Sulfoacetic acid

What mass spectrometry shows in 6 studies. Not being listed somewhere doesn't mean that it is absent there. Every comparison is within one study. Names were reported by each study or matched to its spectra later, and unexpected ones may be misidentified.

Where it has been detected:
intestinal lumen (Homo sapiens)  1 study
stool (Homo sapiens)  1 study
feces (Homo sapiens)  1 study
urine (Homo sapiens)  1 study
cecal contents (Mus musculus)  1 study
cecal contents (Mus musculus with Eggerthella lenta)  1 study
large intestine contents (Mus musculus)  1 study
large intestine contents (Mus musculus with Eggerthella lenta)  1 study
small intestine contents (Mus musculus)  1 study
small intestine contents (Mus musculus with Eggerthella lenta)  1 study
blood serum (Mus musculus)  1 study
cultured cells (Trypanosoma brucei brucei)  1 study
open ocean seawater (microbial community)  1 study